Homo sapiens Cortexin-1 (CTXN1)

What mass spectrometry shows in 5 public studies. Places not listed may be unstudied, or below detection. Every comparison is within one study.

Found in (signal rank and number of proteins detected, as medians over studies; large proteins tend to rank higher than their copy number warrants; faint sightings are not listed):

  MCF7 cells; rank 5100 of 8900 (1 study)

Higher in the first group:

  10 mM FAC vs untreated [human Huh7 hepatoma cells]: 1.8x (n=4)
  10 mM FAC with copper vs untreated [human Huh7 hepatoma cells]: 2x (n=4)

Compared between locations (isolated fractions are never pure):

  late vs early endosomes, infected without amphotericin B [Homo sapiens A549 cells]: 3.8x higher (n=3)

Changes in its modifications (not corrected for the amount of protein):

  K69 ubiquitination (GlyGly-Lys) (P60606): SARS-CoV-2 infection (24 h) vs mock [human A549-ACE2 cells]: 2.3x higher (n=4)
  Y79 phosphorylation (P60606): kinase-dead DYRK1A(K188R)-SFB vs wild-type DYRK1A-SFB overexpression [human RPE-1 retinal pigment epithelial cells]: 1.6x lower (n=4)